## Polar metabolites in heart of female NSG mice (positive-ion HILIC)

Hearts were taken from untreated adult female NOD scid gamma (NSG) mice serving as controls in a pharmacokinetic study of Fasnall, a respiratory Complex I inhibitor. Amino acids, nucleosides, acylcarnitines and other polar metabolites were measured by targeted LC-MS in positive ion mode.

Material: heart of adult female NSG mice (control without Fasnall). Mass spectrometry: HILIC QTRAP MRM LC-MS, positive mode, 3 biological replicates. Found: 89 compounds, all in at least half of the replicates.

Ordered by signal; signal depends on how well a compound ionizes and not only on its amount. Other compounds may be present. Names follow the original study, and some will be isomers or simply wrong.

Creatine; CAR 2:0; Carnitine; Inosine; AMP; Betaine; Hypoxanthine; Arginine; Adenine; Glutamine; Alanine; Urea; Lysine; Citrulline.
Nicotinamide; NAD+; Butyrylcarnitine; Methionine; CAR 3:0;DC; Cytidine; Tyrosine; Acetylcarnitine; N,N,N-Trimethyllysine; Valine; Serine; Glutathione; Guanosine; Ornithine.
Tryptophan; Isoleucine; Pantothenic acid; CAR 18:0; Threonine; Pyroglutamic acid; N,N-Dimethylglycine; Proline; Trimethylamine N-oxide; Valerylcarnitine; Carnosine; Leucine; Histidine; 4-Aminobenzoic acid.
CAR 16:0; CAR 20:1; Asymmetric dimethylarginine; CAR 18:1; trans-4-Hydroxyproline; CAR 6:0; Pipecolic acid; Guanine; Asparagine; CAR 14:0; ATP; Ethanolamine; CAR 8:0; Deoxycytidine.
CAR 22:1; CAR 14:1; Acetyl-CoA; Glycine; CAR 16:1; CAR 12:0; Picolinic acid or Nicotinic acid; CAR 17:0; CAR 15:0; N6-Acetyllysine; CAR 12:1; CAR 13:0; CAR 17:1; Imidazoleacetic acid.
Picolinic acid; Deoxyguanosine; N-alpha-Acetyllysine; CAR 9:0; CAR 11:0; NADH; Thymidine; Kynurenic acid; Kynurenine; N-Acetylmethionine; N6,N6-Dimethyllysine; Adenosylcobalamin; CAR 1:0; Formyl-CoA.
Malonyl-CoA; Myristoyl-CoA; Octanoyl-CoA; Methylcobalamin; Cyanocobalamin.

Creatine, carnitine and acetylcarnitine (CAR 2:0) lead the list, which fits a muscle that burns fatty acids and relies on creatine for energy buffering. Malonyl-CoA and several medium- and long-chain acyl-CoAs were not detected.